Title: Cys-tRNA(Pro)/Cys-tRNA(Cys) deacylase YbaK (ybaK) in Escherichia coli [P0AAR3]

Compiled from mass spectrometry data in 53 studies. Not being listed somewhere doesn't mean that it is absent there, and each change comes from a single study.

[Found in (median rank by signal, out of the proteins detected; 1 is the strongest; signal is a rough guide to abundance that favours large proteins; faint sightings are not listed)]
* cultured cells (Escherichia coli with Piromyces finnis) | no. 680 of 1600 (1 study)
* cultured cells (Escherichia coli with Escherichia virus T7) | no. 940 of 2700 (1 study)
* cultured cells | no. 900 of 1900 (49 studies, middle half 720 to 1100)
* biofilm | no. 1000 of 2400 (1 study)
* cultured cells (Escherichia coli with Eggerthella lenta) | no. 820 of 1300 (1 study)

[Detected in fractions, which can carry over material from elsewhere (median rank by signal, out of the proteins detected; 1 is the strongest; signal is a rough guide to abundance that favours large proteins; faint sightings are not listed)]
* cultured cells, insoluble fraction | no. 390 of 2100 (1 study)
* cultured cells, soluble fraction | no. 480 of 2100 (1 study)

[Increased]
* Escherichia coli K-12 cells growing in LB | 90 min outgrowth vs stationary phase (0 min) | 3.6x (n=2)
* Escherichia coli K-12 DH5α cells grown in M9LB medium | exponential phase vs lag phase | 1.3x (n=3)
* Escherichia coli K-12 MG1655 cells grown in Gutnick minimal medium and nitrogen-starved for 24 h | hfq deletion vs wild type | 2.1x (n=3)

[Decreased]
* Escherichia coli K-12 cells | norvaline added vs no addition, editing-deficient IleRS with clpB deletion | 1.5x (n=4)
* Escherichia coli W3110 Δrha cells carrying a rhamnose-inducible expression vector, grown in LB | periplasmic hGH production (Hbp signal peptide) vs empty vector | quantified only in empty vector (n=3)
* Escherichia coli W3110 Δrha cells carrying a rhamnose-inducible expression vector, grown in LB | periplasmic hGH production (PhoA signal peptide) vs empty vector | quantified only in empty vector (n=3)
* Escherichia coli K-12 MG1655 cultures | 5x rnpA49 amplification vs rnpA49 parent, both at 30 C | 1.3x (n=2)
* Escherichia coli K-12 MG1655 cultures | 5x rnpA49 amplification vs rnpA49 parent, both at 40 C | 1.5x (n=2)

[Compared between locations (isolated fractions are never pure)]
* Escherichia coli cultured cells | outer membrane vesicles vs parent whole bacteria | 18x higher (n=3)